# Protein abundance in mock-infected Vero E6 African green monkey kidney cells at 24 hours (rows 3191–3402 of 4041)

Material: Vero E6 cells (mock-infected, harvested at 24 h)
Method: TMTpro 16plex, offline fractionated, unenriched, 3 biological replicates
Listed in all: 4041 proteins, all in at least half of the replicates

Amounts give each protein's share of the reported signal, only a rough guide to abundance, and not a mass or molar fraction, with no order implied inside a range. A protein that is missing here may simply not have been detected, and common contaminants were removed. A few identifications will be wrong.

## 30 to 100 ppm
Gene name	Protein id	Protein
A0A0D9QV23	A0A0D9QV23	Methyltransferase-like protein
A0A0D9R343	A0A0D9R343	Uncharacterized protein
A0A0D9R4H5	A0A0D9R4H5	Collagen alpha-1(VI) chain
A0A0D9R4P8	A0A0D9R4P8	Cyclin-dependent kinases regulatory subunit
A0A0D9R891	A0A0D9R891	CTP_transf_like domain-containing protein
A0A0D9RCL4	A0A0D9RCL4	Protein BRICK1
A0A0D9RNR6	A0A0D9RNR6	Protein kinase domain-containing protein
A0A0D9RSE3	A0A0D9RSE3	Ribosome biogenesis protein NSA2 homolog
A0A0D9RTZ4	A0A0D9RTZ4	GBD/FH3 domain-containing protein
A0A0D9S0F4	A0A0D9S0F4	RING-type domain-containing protein
A0A0D9S574	A0A0D9S574	Farnesyl pyrophosphate synthase
A0A0D9S5Z0	A0A0D9S5Z0	Protein phosphatase 6 regulatory subunit 1
A0A0D9SAG1	A0A0D9SAG1	Ribosomal_L23eN domain-containing protein
A0A0D9SBA0	A0A0D9SBA0	Large ribosomal subunit protein bL33m
A0A0D9SBS4	A0A0D9SBS4	Small ribosomal subunit protein mS40
A0A0D9SBY5	A0A0D9SBY5	Brix domain-containing protein
A0A0D9SDJ2	A0A0D9SDJ2	Gem nuclear organelle associated protein 8
ABCD3	A0A0D9S6Q2	ATP binding cassette subfamily D member 3
ABRAXAS2	A0A0D9QWW3	Abraxas 2, BRISC complex subunit
ACADS	A0A0D9S4L4	Acyl-CoA dehydrogenase short chain
ACADSB	A0A0D9QX02	Acyl-CoA dehydrogenase short/branched chain
ACSL5	A0A0D9QYM2	Acyl-CoA synthetase long chain family member 5
ACSS2	A0A0D9RHH9	Acyl-CoA synthetase short chain family member 2
ACTR1A	A0A0D9QZD8	Actin related protein 1A
ADPRHL2	A0A0D9S7T0	ADP-ribosylhydrolase like 2
ADSSL1	A0A0D9RBH6	Adenylosuccinate synthetase isozyme 1
ARAF	A0A0D9RME4	A-Raf proto-oncogene, serine/threonine kinase
ARHGAP10	A0A0D9S1E0	Rho GTPase activating protein 10
ARHGAP6	A0A0D9RRS4	Rho GTPase activating protein 6
ARID1B	A0A0D9RLB0	AT-rich interaction domain 1B
ARID4B	A0A0D9RCH0	AT-rich interaction domain 4B
ARIH1	A0A0D9RMX9	RBR-type E3 ubiquitin transferase
ATAT1	A0A0D9R7A5	Alpha-tubulin N-acetyltransferase 1
BAG5	A0A0D9RCE5	BCL2 associated athanogene 5
BCL7B	A0A0D9RZZ7	BAF chromatin remodeling complex subunit BCL7B
BCORL1	A0A0D9R6N9	BCL6 corepressor like 1
BICDL1	A0A0D9S4H0	BICD family like cargo adaptor 1
BPTF	A0A0D9QW07	Bromodomain PHD finger transcription factor
C18orf21	A0A0D9RZ92	Chromosome 18 open reading frame 21
CARM1	A0A0D9R3L0	Coactivator associated arginine methyltransferase 1
CCDC115	A0A0D9RWI2	Coiled-coil domain containing 115
CD58	A0A0D9S645	CD58 molecule
CDK2	A0A0D9QZ04	Cyclin dependent kinase 2
CELF1	A0A0D9R0F6	CUGBP Elav-like family member 1
CHERP	A0A0D9R093	Calcium homeostasis endoplasmic reticulum protein
CKAP2L	A0A0D9RW34	Cytoskeleton associated protein 2 like
CNOT11	A0A0D9RX65	CCR4-NOT transcription complex subunit 11
CRLF3	A0A0D9R2L0	Cytokine receptor like factor 3
CUTA	A0A0D9RB49	CutA divalent cation tolerance homolog
DBT	A0A0D9S6M9	Dihydrolipoamide acetyltransferase component of pyruvate dehydrogenase complex
DCAF15	A0A0D9R248	DDB1 and CUL4 associated factor 15
DCTN6	A0A0D9RTI1	Dynactin subunit 6
DDOST	A0A0D9S8C1	Dolichyl-diphosphooligosaccharide--protein glycosyltransferase 48 kDa subunit
DHFR	A0A0D9RRI0	Dihydrofolate reductase
DHRS13	A0A0D9R420	Dehydrogenase/reductase 13
DHX57	A0A0D9RIR6	DExH-box helicase 57
DHX8	A0A0D9S174	DEAH-box helicase 8
DNAJC7	A0A0D9S288	DnaJ heat shock protein family (Hsp40) member C7
DSG2	A0A0D9RZ41	Desmoglein 2
DYNLL1	A0A0D9SC74	Dynein light chain
EAPP	A0A0D9RSZ1	E2F associated phosphoprotein
ECI2	A0A0D9R4L9	Enoyl-CoA delta isomerase 2
EHBP1	A0A0D9RQ98	EH domain binding protein 1
EPB41L3	A0A0D9RYC3	Erythrocyte membrane protein band 4.1 like 3
EPS15	A0A0D9S7B0	Epidermal growth factor receptor pathway substrate 15
ERLEC1	A0A0D9RMW1	Endoplasmic reticulum lectin 1
FADS1	A0A0D9R2B8	Fatty acid desaturase 1
FAM169A	A0A0D9RSD5	Family with sequence similarity 169 member A
FBXW11	A0A0D9RBA2	F-box and WD repeat domain containing 11
FBXW9	A0A0D9R2Q4	F-box and WD repeat domain containing 9
FDX2	A0A0D9R4P7	2Fe-2S ferredoxin-type domain-containing protein
FPGS	A0A0D9RN01	Folylpolyglutamate synthase
FXR2	A0A0D9RG49	FMR1 autosomal homolog 2
GCH1	A0A0D9RQL8	GTP cyclohydrolase 1
GGACT	A0A0D9SA90	Gamma-glutamylamine cyclotransferase
GINS1	A0A0D9RDF4	GINS complex subunit 1
GLIPR2	A0A0D9RE65	GLI pathogenesis related 2
GNAL	A0A0D9RY68	G protein subunit alpha L
GYG1	A0A0D9RGA1	Glycogenin 1
GYS1	A0A0D9S336	Glycogen [starch] synthase
H6PD	A0A0D9S8Q1	Hexose-6-phosphate dehydrogenase/glucose 1-dehydrogenase
HDAC10	A0A0D9QY66	Histone deacetylase 10
HERC1	A0A0D9RIZ5	HECT and RLD domain containing E3 ubiquitin protein ligase family member 1
HMCES	A0A0D9R9E7	Abasic site processing protein HMCES
HSD17B11	A0A0D9QWD2	Hydroxysteroid 17-beta dehydrogenase 11
INPP5K	A0A0D9RNJ2	Inositol polyphosphate-5-phosphatase K
INTS1	A0A0D9RYB0	Integrator complex subunit 1
ISG20L2	A0A0D9S4S0	Interferon stimulated exonuclease gene 20 like 2
JPH1	A0A0D9RM22	Junctophilin
KCTD18	A0A0D9RFY8	Potassium channel tetramerization domain containing 18
KIF20B	A0A0D9R315	Kinesin family member 20B
KIFC1	A0A0D9RB43	Kinesin-like protein
KIRREL1	A0A0D9S477	Kirre like nephrin family adhesion molecule 1
KLC2	A0A0D9R711	Kinesin light chain 2
LAMB2	A0A0D9RRL6	Laminin subunit beta 2
LAMP2	A0A0D9S0F9	Lysosomal associated membrane protein 2
LCLAT1	A0A0D9RFE8	Lysocardiolipin acyltransferase 1
LEO1	A0A0D9RG10	LEO1 homolog, Paf1/RNA polymerase II complex component
LIN37	A0A0D9QWE8	Lin-37 DREAM MuvB core complex component
LRCH3	A0A0D9R7X5	Leucine rich repeats and calponin homology domain containing 3
LRRFIP1	A0A0D9R1B5	LRR binding FLII interacting protein 1
MAPT	A0A0D9QUV4	Microtubule-associated protein
MARCH5	A0A0D9R2M2	Membrane associated ring-CH-type finger 5
MCL1	A0A0D9RZP5	MCL1 apoptosis regulator, BCL2 family member
MLKL	A0A0D9QWZ4	Mixed lineage kinase domain like pseudokinase
MND1	A0A0D9S1L3	Meiotic nuclear division protein 1 homolog
MPP1	A0A0D9R2Z9	Membrane palmitoylated protein 1
MRPL12	A0A0D9S4L5	Mitochondrial ribosomal protein L12
MRPL44	A0A0D9R5W1	Mitochondrial ribosomal protein L44
MRPS11	A0A0D9RX97	Mitochondrial ribosomal protein S11
MRPS6	A0A0D9RC38	Mitochondrial ribosomal protein S6
MSI2	A0A0D9R002	Musashi RNA binding protein 2
MTPAP	A0A0D9RGX1	Mitochondrial poly(A) polymerase
MYORG	A0A0D9S9L7	Myogenesis regulating glycosidase (putative)
NAA35	A0A0D9R516	N(alpha)-acetyltransferase 35, NatC auxiliary subunit
NANS	A0A0D9RF13	N-acetylneuraminate synthase
NDUFA4	A0A0D9RLE7	NDUFA4 mitochondrial complex associated
NDUFAF4	A0A0D9RPV4	NADH:ubiquinone oxidoreductase complex assembly factor 4
NELFA	A0A0D9RT14	Negative elongation factor complex member A
NELFE	A0A0D9R9C5	Negative elongation factor complex member E
NENF	A0A0D9RS98	Neudesin neurotrophic factor
NGRN	A0A0D9RWZ3	Neugrin, neurite outgrowth associated
NMT1	A0A0D9QUI8	Glycylpeptide N-tetradecanoyltransferase
NOC4L	A0A0D9S5M7	Nucleolar complex associated 4 homolog
NPC1	A0A0D9RYM1	NPC intracellular cholesterol transporter 1
ORC2	A0A0D9REL5	Origin recognition complex subunit 2
PAK4	A0A0D9QV87	Non-specific serine/threonine protein kinase
PAX6	A0A0D9QYX8	Paired box 6
PCIF1	A0A0D9RQ41	PDX1 C-terminal inhibiting factor 1
PCYOX1L	A0A0D9RHD5	Prenylcysteine oxidase 1 like
PDCD2	A0A0D9RHF3	Programmed cell death 2
PDCD5	A0A0D9QXQ1	Programmed cell death 5
PDE12	A0A0D9RIM4	Phosphodiesterase 12
PFKFB3	A0A0D9RM54	6-phosphofructo-2-kinase/fructose-2,6-biphosphatase 3
PHF14	A0A0D9RLF2	PHD finger protein 14
PHF2	A0A0D9R3Z1	PHD finger protein 2
PICK1	A0A0D9R3D4	Protein interacting with PRKCA 1
PIGU	A0A0D9RHV4	Phosphatidylinositol glycan anchor biosynthesis class U
PLOD1	A0A0D9S8L2	Procollagen-lysine,2-oxoglutarate 5-dioxygenase 1
POFUT2	A0A0D9R554	Protein O-fucosyltransferase 2
POLR2M	A0A0D9RHN4	RNA polymerase II subunit M
PPP2R2D	A0A0D9QWK5	Serine/threonine-protein phosphatase 2A 55 kDa regulatory subunit B
PRKCI	A0A0D9RJT0	Protein kinase C
PRPF39	A0A0D9RS38	Pre-mRNA processing factor 39
PRSS23	A0A0D9S957	Serine protease 23
PSD3	A0A0D9RVY9	Pleckstrin and Sec7 domain containing 3
PSMD14	A0A0D9RT16	Proteasome 26S subunit, non-ATPase 14
PSME4	A0A0D9RMX8	Proteasome activator subunit 4
PTAR1	A0A0D9R7T0	Protein prenyltransferase alpha subunit repeat containing 1
PTDSS2	A0A0D9RF73	Phosphatidylserine synthase 2
PUS7	A0A0D9RGJ0	Pseudouridine synthase 7
QSOX2	A0A0D9RT90	Sulfhydryl oxidase
RABEP2	A0A0D9R1Z4	Rabaptin, RAB GTPase binding effector protein 2
RABGGTA	A0A0D9RTR0	Rab geranylgeranyltransferase subunit alpha
RBMS2	A0A0D9QYF8	RNA binding motif single stranded interacting protein 2
RELCH	A0A0D9S011	RAB11 binding and LisH domain, coiled-coil and HEAT repeat containing
REPIN1	A0A0D9R3I4	Replication initiator 1
RNGTT	A0A0D9RXM9	mRNA-capping enzyme
RPLP2	A0A0D9RDT9	Ribosomal protein lateral stalk subunit P2
RSRC1	A0A0D9RI89	Arginine and serine rich coiled-coil 1
SARNP	A0A0D9QZ24	SAP domain containing ribonucleoprotein
SBF2	A0A0D9QWZ0	SET binding factor 2
SCARF2	A0A0D9RIM0	Scavenger receptor class F member 2
SCFD2	A0A0D9QY53	Sec1 family domain containing 2
SEC61G	A0A0D9RU22	SEC61 translocon gamma subunit
SEC63	A0A0D9RR21	SEC63 homolog, protein translocation regulator
SEPTIN6	A0A0D9S0H0	Septin 6
SH3BGRL	A0A0D9RDZ9	SH3 domain-binding glutamic acid-rich-like protein
SIL1	A0A0D9RKX0	SIL1 nucleotide exchange factor
SKA2	A0A0D9R0K6	SKA2 domain-containing protein
SLC30A6	A0A0D9RGI4	Solute carrier family 30 member 6
SLC39A10	A0A0D9RHV8	Solute carrier family 39 member 10
SPCS3	A0A0D9S278	Signal peptidase complex subunit 3
SQSTM1	A0A0D9R7K5	Sequestosome 1
STAT6	A0A0D9QY55	Signal transducer and activator of transcription
STX12	A0A0D9S821	Syntaxin 12
SUMF2	A0A0D9RUB8	Sulfatase modifying factor 2
TAPBP	A0A0D9RB33	TAP binding protein
TAZ	A0A0D9RYR5	Tafazzin family protein
TGFB2	A0A0D9RT60	Transforming growth factor beta
TIA1	A0A0D9RRJ6	TIA1 cytotoxic granule associated RNA binding protein
TIMM29	A0A0D9R3J3	Translocase of inner mitochondrial membrane 29
TMCO6	A0A0D9RJV7	Transmembrane and coiled-coil domains 6
TMEM115	A0A0D9RNY4	Transmembrane protein 115
TMOD2	A0A0D9RFZ3	Tropomodulin 2
TRIM24	A0A0D9R8Q1	Tripartite motif containing 24
TRMT2A	A0A0D9RHV3	tRNA methyltransferase 2 homolog A
TSEN15	A0A0D9RK59	tRNA splicing endonuclease subunit 15
TTLL12	A0A0D9QZY1	Tubulin tyrosine ligase like 12
TUFT1	A0A0D9S5T3	Tuftelin 1
TWF2	A0A0D9RMU2	Twinfilin actin binding protein 2
UBE2J2	A0A0D9S8Z0	Ubiquitin conjugating enzyme E2 J2
UBE2O	A0A0D9QYD3	Ubiquitin conjugating enzyme E2 O
UBQLN4	A0A0D9S503	Ubiquitin-like domain-containing protein
UBR1	A0A0D9R957	E3 ubiquitin-protein ligase
UHRF1BP1	A0A0D9RBT5	UHRF1 binding protein 1
UHRF2	A0A0D9R9C4	Ubiquitin like with PHD and ring finger domains 2
UNG	A0A0D9S2V7	Uracil-DNA glycosylase
UPF2	A0A0D9RLP5	UPF2 regulator of nonsense mediated mRNA decay
VIRMA	A0A0D9RJQ0	Vir like m6A methyltransferase associated
WDR13	A0A0D9RLB5	WD repeat domain 13
WDR76	A0A0D9RAX5	WD repeat-containing protein 76
WIPF2	A0A0D9S326	WAS/WASL interacting protein family member 2
XRCC1	A0A0D9S1A8	X-ray repair cross complementing 1
YIF1A	A0A0D9R720	Yip1 interacting factor homolog A, membrane trafficking protein
ZADH2	A0A0D9S058	Zinc binding alcohol dehydrogenase domain containing 2
ZCCHC17	A0A0D9S7Z1	Zinc finger CCHC-type containing 17
ZFAND2B	A0A0D9R7A9	Zinc finger AN1-type containing 2B
ZGPAT	A0A0D9RVN3	Zinc finger CCCH-type and G-patch domain containing
ZMYND8	A0A0D9RQW3	Zinc finger MYND-type containing 8
ZNF326	A0A0D9S6S9	Zinc finger protein 326
ZNF622	A0A0D9RXF8	Zinc finger protein 622